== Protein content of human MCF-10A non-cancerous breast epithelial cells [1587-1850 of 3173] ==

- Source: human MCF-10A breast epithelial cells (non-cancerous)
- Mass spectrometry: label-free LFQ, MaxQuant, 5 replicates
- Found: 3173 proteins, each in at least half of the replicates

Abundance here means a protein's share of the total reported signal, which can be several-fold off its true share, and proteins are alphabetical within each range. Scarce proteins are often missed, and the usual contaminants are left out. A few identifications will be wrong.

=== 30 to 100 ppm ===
- ABCB10 – ATP-binding cassette sub-family B member 10, mitochondrial
- ACO1 – Cytoplasmic aconitate hydratase
- ACSL4 – Long-chain-fatty-acid--CoA ligase 4
- ACSS2 – Acetyl-coenzyme A synthetase, cytoplasmic
- ACY1 – Aminoacylase-1
- AGFG1 – Arf-GAP domain and FG repeat-containing protein 1
- AP2A2 – AP-2 complex subunit alpha-2
- AP3M1 – AP-3 complex subunit mu-1
- APOOL – MICOS complex subunit MIC27
- APP – Amyloid-beta precursor protein
- ARHGEF7 – Rho guanine nucleotide exchange factor 7
- ARL1 – ADP-ribosylation factor-like protein 1
- ARMT1 – Damage-control phosphatase ARMT1
- ATP5IF1 – ATPase inhibitor, mitochondrial
- CAMSAP2 – Calmodulin-regulated spectrin-associated protein 2
- CASK – Peripheral plasma membrane protein CASK
- CASP1 – Caspase-1
- CASP3 – Caspase-3
- CAT – Catalase
- CCAR1 – Cell division cycle and apoptosis regulator protein 1
- CCDC124 – Coiled-coil domain-containing protein 124
- CCDC47 – PAT complex subunit CCDC47
- CD2AP – CD2-associated protein
- CD82 – CD82 antigen
- CDC42BPB – Serine/threonine-protein kinase MRCK beta
- CDK1 – Cyclin-dependent kinase 1
- CELF1 – CUGBP Elav-like family member 1
- CFL2 – Cofilin-2
- CHMP2A – Charged multivesicular body protein 2a
- CHMP5 – Charged multivesicular body protein 5
- CHP1 – Calcineurin B homologous protein 1
- CIAPIN1 – Anamorsin
- CMAS – N-acylneuraminate cytidylyltransferase
- CMBL – Carboxymethylenebutenolidase homolog
- CNP – 2',3'-cyclic-nucleotide 3'-phosphodiesterase
- COA3 – Cytochrome c oxidase assembly factor 3 homolog, mitochondrial
- COPS2 – COP9 signalosome complex subunit 2
- COPS5 – COP9 signalosome complex subunit 5
- COPS6 – COP9 signalosome complex subunit 6
- COX20 – Cytochrome c oxidase assembly protein COX20, mitochondrial
- CRKL – Crk-like protein
- CRYBG1 – Beta/gamma crystallin domain-containing protein 1
- CTSA – Lysosomal protective protein
- DCXR – L-xylulose reductase
- DDX19A – ATP-dependent RNA helicase DDX19A
- DFFA – DNA fragmentation factor subunit alpha
- DLG1 – Disks large homolog 1
- DNAJC3 – DnaJ homolog subfamily C member 3
- DNPEP – Aspartyl aminopeptidase
- DPM1 – Dolichol-phosphate mannosyltransferase subunit 1
- DTYMK – Thymidylate kinase
- DUT – Deoxyuridine 5'-triphosphate nucleotidohydrolase, mitochondrial
- DYNC1LI1 – Cytoplasmic dynein 1 light intermediate chain 1
- DYNLT1 – Dynein light chain Tctex-type 1
- ECHDC1 – Ethylmalonyl-CoA decarboxylase
- EDC4 – Enhancer of mRNA-decapping protein 4
- EEA1 – Early endosome antigen 1
- EIF2A – Eukaryotic translation initiation factor 2A
- EIF2AK2 – Interferon-induced, double-stranded RNA-activated protein kinase
- EIF2B1 – Translation initiation factor eIF2B subunit alpha
- EIF4G2 – Eukaryotic translation initiation factor 4 gamma 2
- ELP1 – Elongator complex protein 1
- EMC1 – ER membrane protein complex subunit 1
- ENAH – Protein enabled homolog
- ENDOD1 – Endonuclease domain-containing 1 protein
- EPCAM – Epithelial cell adhesion molecule
- FAHD1 – Oxaloacetate tautomerase FAHD1, mitochondrial
- FAM83H – Protein FAM83H
- FARSA – Phenylalanine--tRNA ligase alpha subunit
- FBLIM1 – Filamin-binding LIM protein 1
- FBXO2 – F-box only protein 2
- FEN1 – Flap endonuclease 1
- FHL2 – Four and a half LIM domains protein 2
- FKBP8 – Peptidyl-prolyl cis-trans isomerase FKBP8
- FLOT2 – Flotillin-2
- FN3KRP – Ketosamine-3-kinase
- FNTA – Protein farnesyltransferase/geranylgeranyltransferase type-1 subunit alpha
- GCSH – Glycine cleavage system H protein, mitochondrial
- GGCT – Gamma-glutamylcyclotransferase
- GMPR2 – GMP reductase 2
- GNAI1 – Guanine nucleotide-binding protein G(i) subunit alpha-1
- GNPDA1 – Glucosamine-6-phosphate deaminase 1
- GRWD1 – Glutamate-rich WD repeat-containing protein 1
- GSDME – Gasdermin-E
- GSK3B – Glycogen synthase kinase-3 beta
- GYS1 – Glycogen [starch] synthase, muscle
- H1-10 – Histone H1.10
- HACD3 – Very-long-chain (3R)-3-hydroxyacyl-CoA dehydratase 3
- HERC4 – Probable E3 ubiquitin-protein ligase HERC4
- HEXB – Beta-hexosaminidase subunit beta
- HGS – Hepatocyte growth factor-regulated tyrosine kinase substrate
- IAH1 – Isoamyl acetate-hydrolyzing esterase 1 homolog
- IDE – Insulin-degrading enzyme
- IMPA1 – Inositol monophosphatase 1
- IPO4 – Importin-4
- IRF2BP2 – Interferon regulatory factor 2-binding protein 2
- ITGAV – Integrin alpha-V
- KLC2 – Kinesin light chain 2
- KPNA3 – Importin subunit alpha-4
- KYAT3 – Kynurenine--oxoglutarate transaminase 3
- KYNU – Kynureninase
- LAMA3 – Laminin subunit alpha-3
- LAMTOR1 – Ragulator complex protein LAMTOR1
- LAMTOR2 – Ragulator complex protein LAMTOR2
- LAMTOR3 – Ragulator complex protein LAMTOR3
- LGALS3BP – Galectin-3-binding protein
- LIN7C – Protein lin-7 homolog C
- LMF2 – Lipase maturation factor 2
- LNPK – Endoplasmic reticulum junction formation protein lunapark
- LPCAT4 – Lysophospholipid acyltransferase LPCAT4
- LRBA – Lipopolysaccharide-responsive and beige-like anchor protein
- LRRC47 – Leucine-rich repeat-containing protein 47
- LSM4 – U6 snRNA-associated Sm-like protein LSm4
- LSS – Lanosterol synthase
- LUC7L3 – Luc7-like protein 3
- M6PR – Cation-dependent mannose-6-phosphate receptor
- MAPK14 – Mitogen-activated protein kinase 14
- MEAK7 – MTOR-associated protein MEAK7
- MEMO1 – Protein MEMO1
- MIA3 – Transport and Golgi organization protein 1 homolog
- MLEC – Malectin
- MME – Neprilysin
- MMS19 – MMS19 nucleotide excision repair protein homolog
- MRPL46 – Large ribosomal subunit protein mL46
- MRPS18B – Small ribosomal subunit protein mS40
- MRPS31 – Small ribosomal subunit protein mS31
- MRRF – Ribosome-recycling factor, mitochondrial
- MTPAP – Poly(A) RNA polymerase, mitochondrial
- MTX1 – Metaxin-1
- MTX2 – Metaxin-2
- MYO1E – Unconventional myosin-Ie
- MYO6 – Unconventional myosin-VI
- NAPA – Alpha-soluble NSF attachment protein
- NDUFA6 – NADH dehydrogenase [ubiquinone] 1 alpha subcomplex subunit 6
- NDUFS4 – NADH dehydrogenase [ubiquinone] iron-sulfur protein 4, mitochondrial
- NDUFS5 – NADH dehydrogenase [ubiquinone] iron-sulfur protein 5
- NECTIN1 – Nectin-1
- NHP2 – H/ACA ribonucleoprotein complex subunit 2
- NPC1 – NPC intracellular cholesterol transporter 1
- NPLOC4 – Nuclear protein localization protein 4 homolog
- NUDCD1 – NudC domain-containing protein 1
- NUDCD2 – NudC domain-containing protein 2
- NUDT19 – Acyl-coenzyme A diphosphatase NUDT19
- NUDT2 – Bis(5'-nucleosyl)-tetraphosphatase [asymmetrical]
- NUP133 – Nuclear pore complex protein Nup133
- NUP62 – Nuclear pore glycoprotein p62
- OAS3 – 2'-5'-oligoadenylate synthase 3
- OXCT1 – Succinyl-CoA:3-ketoacid coenzyme A transferase 1, mitochondrial
- PAIP1 – Polyadenylate-binding protein-interacting protein 1
- PCBD1 – Pterin-4-alpha-carbinolamine dehydratase
- PCCA – Propionyl-CoA carboxylase subunit alpha
- PCM1 – Pericentriolar material 1 protein
- PCYT1A/PCYT1B – Choline-phosphate cytidylyltransferase A
- PDHX – Pyruvate dehydrogenase protein X component, mitochondrial
- PDLIM4 – PDZ and LIM domain protein 4
- PFDN5 – Prefoldin subunit 5
- PFDN6 – Prefoldin subunit 6
- PGM3 – Phosphoacetylglucosamine mutase
- PIN1 – Peptidyl-prolyl cis-trans isomerase NIMA-interacting 1
- PITPNA – Phosphatidylinositol transfer protein alpha isoform
- PLAA – Phospholipase A-2-activating protein
- PLCB3 – 1-phosphatidylinositol 4,5-bisphosphate phosphodiesterase beta-3
- PLRG1 – Pleiotropic regulator 1
- PLXNB2 – Plexin-B2
- PNN – Pinin
- PNPO – Pyridoxine-5'-phosphate oxidase
- POLR1C – DNA-directed RNA polymerases I and III subunit RPAC1
- POR – NADPH--cytochrome P450 reductase
- PPM1G – Protein phosphatase 1G
- PPP1CC – Serine/threonine-protein phosphatase PP1-gamma catalytic subunit
- PPP1R12A – Protein phosphatase 1 regulatory subunit 12A
- PPP5C – Serine/threonine-protein phosphatase 5
- PPP6C – Serine/threonine-protein phosphatase 6 catalytic subunit
- PRKACA – cAMP-dependent protein kinase catalytic subunit alpha
- PRPF40A – Pre-mRNA-processing factor 40 homolog A
- PRRC1 – Protein PRRC1
- PSMD9 – 26S proteasome non-ATPase regulatory subunit 9
- PTCD3 – Small ribosomal subunit protein mS39
- PTPN11 – Tyrosine-protein phosphatase non-receptor type 11
- PTRH2 – Peptidyl-tRNA hydrolase 2, mitochondrial
- PYCARD – Apoptosis-associated speck-like protein containing a CARD
- PYM1 – Partner of Y14 and mago
- Q96DP0 – cDNA FLJ31479 fis, clone NT2NE2001634, moderately similar to NADH-UBIQUINONE OXIDOREDUCTASE 9 KD SUBUNIT
- RAB18 – Ras-related protein Rab-18
- RAB21 – Ras-related protein Rab-21
- RAB27B – Ras-related protein Rab-27B
- RAB3GAP1 – Rab3 GTPase-activating protein catalytic subunit
- RAB5A – Ras-related protein Rab-5A
- RAB5B – Ras-related protein Rab-5B
- RABGGTA – Geranylgeranyl transferase type-2 subunit alpha
- RAE1 – mRNA export factor RAE1
- RALB – Ras-related protein Ral-B
- RANBP2 – E3 SUMO-protein ligase RanBP2
- RAP2B – Ras-related protein Rap-2b
- RBBP7 – Histone-binding protein RBBP7
- RDH11 – Retinol dehydrogenase 11
- RPA1 – Replication protein A 70 kDa DNA-binding subunit
- RPA3 – Replication protein A 14 kDa subunit
- RPE – Ribulose-phosphate 3-epimerase
- RSU1 – Ras suppressor protein 1
- RUFY1 – RUN and FYVE domain-containing protein 1
- SCFD1 – Sec1 family domain-containing protein 1
- SCRIB – Protein scribble homolog
- SEC62 – Translocation protein SEC62
- SEC63 – Translocation protein SEC63 homolog
- SERPINB13 – SERPINB13 protein
- SERPINB2 – Plasminogen activator inhibitor 2
- SERPINB8 – Serpin B8
- SF3B4 – Splicing factor 3B subunit 4
- SLC25A13 – Electrogenic aspartate/glutamate antiporter SLC25A13, mitochondrial
- SLC30A1 – Proton-coupled zinc antiporter SLC30A1
- SLC44A2 – Choline transporter-like protein 2
- SMC1A – Structural maintenance of chromosomes protein 1A
- SMU1 – WD40 repeat-containing protein SMU1
- SNAP23 – Synaptosomal-associated protein 23
- SNW1 – SNW domain-containing protein 1
- SNX12 – Sorting nexin-12
- SPCS2 – Signal peptidase complex subunit 2
- SPCS3 – Signal peptidase complex subunit 3
- SPTLC1 – Serine palmitoyltransferase 1
- SQSTM1 – Sequestosome-1
- SRP54 – Signal recognition particle subunit SRP54
- SRPRA – Signal recognition particle receptor subunit alpha
- SRSF10/SRSF12 – Serine/arginine-rich splicing factor 10
- SRSF11 – Serine/arginine-rich splicing factor 11
- STX12 – Syntaxin-12
- STXBP2 – Syntaxin-binding protein 2
- SUN2 – SUN domain-containing protein 2
- TAP1 – Antigen peptide transporter 1
- TCERG1 – Transcription elongation regulator 1
- THOP1 – Thimet oligopeptidase
- TIMM13 – Mitochondrial import inner membrane translocase subunit Tim13
- TIMM50 – Mitochondrial import inner membrane translocase subunit TIM50
- TIPRL – TIP41-like protein
- TM9SF3 – Transmembrane 9 superfamily member 3
- TM9SF4 – Transmembrane 9 superfamily member 4
- TMEM214 – Transmembrane protein 214
- TMX3 – Protein disulfide-isomerase TMX3
- TNPO2 – Transportin-2
- TOLLIP – Toll-interacting protein
- TOMM6 – Mitochondrial import receptor subunit TOM6 homolog
- TPP2 – Tripeptidyl-peptidase 2
- TRAPPC3 – Trafficking protein particle complex subunit 3
- TRIP10 – Cdc42-interacting protein 4
- TRIP6 – Thyroid receptor-interacting protein 6
- TRMT10C – tRNA methyltransferase 10 homolog C
- TSNAX – Translin-associated protein X
- TTC1 – Tetratricopeptide repeat protein 1
- TXNRD2 – Thioredoxin reductase 2, mitochondrial
- UBA2 – SUMO-activating enzyme subunit 2
- UBE2Z – Ubiquitin-conjugating enzyme E2 Z
- UBLCP1 – Ubiquitin-like domain-containing CTD phosphatase 1
- UBQLN4 – Ubiquilin-4
- UBTF – Nucleolar transcription factor 1
- UFC1 – Ubiquitin-fold modifier-conjugating enzyme 1
- UGDH – UDP-glucose 6-dehydrogenase
- USP9X – Ubiquitin carboxyl-terminal hydrolase 9X
- VTA1 – Vacuolar protein sorting-associated protein VTA1 homolog
- WDR12 – Ribosome biogenesis protein WDR12
- WNK1 – Serine/threonine-protein kinase WNK1
- XPOT – Exportin-T
- YKT6 – Synaptobrevin homolog YKT6
- ZC3HAV1 – Zinc finger CCCH-type antiviral protein 1
- ZRANB2 – Zinc finger Ran-binding domain-containing protein 2